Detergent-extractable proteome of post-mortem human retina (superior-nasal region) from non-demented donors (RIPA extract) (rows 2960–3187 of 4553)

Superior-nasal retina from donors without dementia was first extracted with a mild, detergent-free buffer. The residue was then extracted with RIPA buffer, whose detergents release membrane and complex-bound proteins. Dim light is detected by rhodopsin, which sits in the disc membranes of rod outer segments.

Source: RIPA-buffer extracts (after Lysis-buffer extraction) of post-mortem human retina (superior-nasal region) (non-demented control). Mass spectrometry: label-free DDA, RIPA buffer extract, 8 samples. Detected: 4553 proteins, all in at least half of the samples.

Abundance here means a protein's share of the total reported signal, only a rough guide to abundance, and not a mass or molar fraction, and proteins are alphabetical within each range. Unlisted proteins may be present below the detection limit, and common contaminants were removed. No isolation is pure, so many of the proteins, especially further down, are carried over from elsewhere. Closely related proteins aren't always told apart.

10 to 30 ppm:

| symbol | usual location |
| --- | --- |
| ACSL4 | mitochondrion and peroxisome |
| AIF1 | cytoplasm and cytoskeleton |
| AMIGO1 | cell membrane and perikaryon |
| ARPIN | cell projection and lamellipodium |
| BAG2 |  |
| C2 | secreted and cell surface |
| CD163 | secreted and cell membrane |
| DUSP3 | nucleus and cytoplasm |
| FBLN1 | secreted and extracellular space |
| GIT1 | cytoplasm and synapse |
| GOLIM4 | Golgi and endosome membrane |
| HINT3 | cytoplasm and nucleus |
| MRS2 | mitochondrion |
| MSRB2 | mitochondrion |
| NINJ2 | cell membrane |
| OPLAH | cytoplasm and cytosol |
| OSTF1 | cytoplasm |
| PALM2AKAP2 | apical cell membrane |
| PALS1 | Golgi and cell membrane |
| PIGU | endoplasmic reticulum |
| PPBP | secreted |
| PPM1L | membrane |
| PRRT1 | cell membrane and synapse |
| RAB8A | cell membrane and Golgi |
| RBBP7 | nucleus |
| RBBP9 |  |
| RIOX2 | nucleus and nucleolus |
| RSF1 | nucleus |
| SCN2B | cell membrane and cell projection |
| SELENOS | endoplasmic reticulum and cytoplasm |
| SF3B4 | nucleus |
| SNRPF | cytoplasm and cytosol |
| SRC | cell membrane and mitochondrion |
| SRSF11 | nucleus |
| TAPT1 | cytoplasm and cytoskeleton |
| TBL1XR1 | nucleus |
| TOR1AIP2 | endoplasmic reticulum and nucleus |
| TRA2B | nucleus |
| TXNRD2 | mitochondrion |
| UBR4 | cytoplasm and cytoskeleton |
| ZC3H14 | nucleus and cytoplasm |

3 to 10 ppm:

| gene | usual location |
| --- | --- |
| AAMP | cell membrane and cytoplasm |
| ACOT8 | peroxisome |
| ACSL5 | mitochondrion and endoplasmic reticulum |
| AKAP5 | postsynaptic recycling endosome membrane and cell projection |
| ALDH1A2 | cytoplasm |
| APPL1 | early endosome membrane and nucleus |
| ARFGEF3 | cytoplasm and cytoplasmic vesicle |
| ARGLU1 | nucleus and chromosome |
| ARK2N | nucleus |
| AVEN | endomembrane system |
| BAD | mitochondrion and cytoplasm |
| BCAS2 | nucleus and nucleolus |
| BCKDHB | mitochondrion |
| BCL2L2 | mitochondrion |
| BSCL2 | endoplasmic reticulum and lipid droplet |
| BST2 | Golgi and cell membrane |
| C1orf198 | cytoplasm |
| C1QC | secreted and cell surface |
| C4B | secreted and synapse |
| C8A | secreted and target cell membrane |
| CA4 | cell membrane |
| CA8 |  |
| CACNA2D4 | membrane |
| CD14 | cell membrane and secreted |
| CD82 | cell membrane and cytoplasmic vesicle |
| CDH13 | cell membrane and cytoplasm |
| CELF1 | nucleus and cytoplasm |
| CHGA | secreted and cytoplasmic vesicle |
| CHI3L1 | secreted and extracellular space |
| CHMP1A | cytoplasm and endosome membrane |
| CHMP3 | cytoplasm and cytosol |
| CLASP1 | cytoplasm and cytoskeleton |
| CNNM3 | cell membrane |
| CNPY4 | secreted |
| COA6 | mitochondrion |
| COL22A1 | secreted and extracellular space |
| CPNE1 | nucleus and cytoplasm |
| CRADD | cytoplasm and nucleus |
| CRELD2 | endoplasmic reticulum |
| CSPG5 | cell membrane and synaptic cell membrane |
| CUL4B | cytoplasm and nucleus |
| CUL5 | nucleus |
| DBT | mitochondrion |
| DCAF7 | cytoplasm and nucleus |
| DCTD |  |
| DHRS1 | endoplasmic reticulum |
| DHRS13 | secreted |
| DLG2 | cell membrane and postsynaptic density |
| DPP8 | cytoplasm |
| DPY19L1 | endoplasmic reticulum |
| DTD1 | nucleus and cytoplasm |
| EFHD1 | mitochondrion |
| EFNB1 | cell membrane and membrane raft |
| EIF3D | cytoplasm |
| EIF3F | cytoplasm |
| EIF3M | cytoplasm |
| EIF6 | cytoplasm and nucleus |
| ERAP2 | endoplasmic reticulum |
| ERLIN1 | endoplasmic reticulum |
| FAHD2A | mitochondrion |
| FAM107A | nucleus and cytoplasm |
| FBP1 |  |
| FDX1 | mitochondrion |
| FKBP1A | cytoplasm and cytosol |
| FMR1 | cytoplasm and cytoplasmic ribonucleoprotein granule |
| FRZB | secreted |
| GCA | cytoplasm and cytoplasmic granule membrane |
| GIPC1 | cytoplasm and membrane |
| GLRX | cytoplasm |
| GOLGA5 | Golgi |
| GOLGB1 | Golgi |
| GOLM1 | Golgi |
| GOSR1 | Golgi |
| GPAA1 | endoplasmic reticulum |
| GPKOW | nucleus |
| GPR37L1 | cell membrane and cell projection |
| GRIA3 | cell membrane and postsynaptic cell membrane |
| GRN | secreted and lysosome |
| H2AC21 | nucleus and chromosome |
| HAX1 | mitochondrion and endoplasmic reticulum |
| HDGFL2 | nucleus and cytoplasm |
| HLA-DRB1 | cell membrane and endoplasmic reticulum |
| HLCS | cytoplasm and mitochondrion |
| HSD17B8 | mitochondrion |
| IGHV3OR16-9 |  |
| IGSF1 | membrane and secreted |
| IGSF9B | postsynaptic cell membrane and postsynaptic density |
| IL6ST | cell membrane and secreted |
| INPP1 |  |
| ITM2B | Golgi and cell membrane |
| JAM2 | cell membrane and cell junction |
| KCNQ2 | cell membrane |
| KLC4 | cytoplasm and cytoskeleton |
| LCTL | endoplasmic reticulum |
| LRAT | endoplasmic reticulum and rough endoplasmic reticulum |
| LXN | cytoplasm |
| LZTS3 | synapse and postsynaptic density |
| MAN2A2 | Golgi |
| MANBAL | membrane |
| MAP7D2 | cytoplasm and cytoskeleton |
| MEF2D | nucleus |
| METTL3 | nucleus and cytoplasm |
| MGST1 | endoplasmic reticulum and mitochondrion |
| MIEN1 | cytoplasm and cytosol |
| MRPL38 | mitochondrion |
| MT1E |  |
| MT3 |  |
| NAALAD2 | cell membrane |
| NAPEPLD | Golgi and early endosome membrane |
| NDEL1 | cytoplasm and cytoskeleton |
| NEDD4L | cytoplasm and Golgi |
| NOVA1 | nucleus |
| NPTX2 | secreted |
| NUP153 | nucleus and nuclear pore complex |
| NUP37 | chromosome and centromere |
| ODR4 | membrane |
| OGA | nucleus and cytoplasm |
| OPALIN | cell membrane |
| OPN1SW | cell membrane and photoreceptor inner segment |
| ORMDL1 | endoplasmic reticulum |
| PAK3 | cytoplasm |
| PC | mitochondrion |
| PDS5A | nucleus |
| PGAP1 | endoplasmic reticulum |
| PML | nucleus and nucleoplasm |
| PPP1R1A |  |
| PPP2R5E | cytoplasm |
| PPT2 | lysosome |
| PRPH | cytoplasm and cytoskeleton |
| PTPRG | membrane |
| PTRH2 | mitochondrion |
| RAB2B | cell membrane and endoplasmic reticulum |
| RABAC1 | cell membrane and cytoplasm |
| RAD21 | nucleus and chromosome |
| RAP2A | midbody and cell projection |
| RARRES2 | secreted |
| RBM17 | nucleus |
| RECQL | nucleus |
| RELCH | recycling endosome and Golgi |
| RER1 | Golgi |
| RETSAT | endoplasmic reticulum |
| RP1L1 | cytoplasm and cytoskeleton |
| RPL29 | cytoplasm |
| RPL32 | cytoplasm |
| RPL9 | cytoplasm |
| SAMD11 | nucleus |
| SETD7 | nucleus and chromosome |
| SH3GL3 | cytoplasm and early endosome membrane |
| SHFL | cytoplasm and nucleus |
| SLC30A1 | cell membrane and basolateral cell membrane |
| SLK | cytoplasm |
| SMARCA5 | nucleus and chromosome |
| SNAP23 | cell membrane and synapse |
| SNF8 | cytoplasm and endosome membrane |
| SNX18 | endomembrane system and endosome membrane |
| SNX27 | early endosome membrane and cytoplasm |
| SPON1 | secreted and extracellular space |
| SPR | cytoplasm |
| SPTA1 | cytoplasm and cytoskeleton |
| SUSD2 | cell membrane |
| SYNGAP1 |  |
| TBCC | cytoplasm |
| TERF2 | nucleus and chromosome |
| TGFBI | secreted and extracellular space |
| TMEM87A | cell membrane and Golgi |
| TMLHE | mitochondrion |
| TMOD3 | cytoplasm and cytoskeleton |
| TNPO1 | cytoplasm and nucleus |
| TOMM34 | cytoplasm and mitochondrion |
| TOMM5 | mitochondrion |
| TP53RK | cytoplasm and nucleus |
| TRAP1 | mitochondrion |
| TRAPPC5 | Golgi and endoplasmic reticulum |
| TRIR |  |
| UBA6 |  |
| UBE2D3 | cell membrane and endosome membrane |
| UBQLN4 | nucleus and cytoplasm |
| UBR7 |  |
| UCHL5 | cytoplasm and nucleus |
| VAC14 | endosome membrane and microsome membrane |
| VPS37B | late endosome membrane |
| WASF1 | cytoplasm and cytoskeleton |
| WASL | cytoplasm and cytoskeleton |
| WDR17 |  |
| WDR54 | vesicle and cytoplasm |
| XRCC1 | nucleus and chromosome |
| YIPF3 | cell membrane and cytoplasm |